NUP50 (Nucleoporin 50), Bos taurus

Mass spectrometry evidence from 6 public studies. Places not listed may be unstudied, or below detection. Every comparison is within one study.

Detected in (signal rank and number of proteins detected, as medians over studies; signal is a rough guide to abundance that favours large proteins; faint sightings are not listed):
myoblasts: #960 of 4800 (1 study)
MDBK cells: #870 of 3100 (1 study)
MDBK cells (Bos taurus with Caprine alphaherpesvirus 1): #910 of 3100 (1 study)
blastocyst: #1500 of 2300 (1 study)
arcuate nucleus: #2400 of 4300 (1 study)
testis: #2600 of 4400 (1 study)

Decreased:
primary bovine myoblast lines derived from skeletal muscle and expanded in culture; conventional differentiation medium vs undifferentiated myoblasts in myoblast medium: 2× (n=2)

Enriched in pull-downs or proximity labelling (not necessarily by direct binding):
immunoprecipitates from bovine testis; anti-alpha4s pull-down vs OX8 control antibody pull-down: 4.2× (n=4)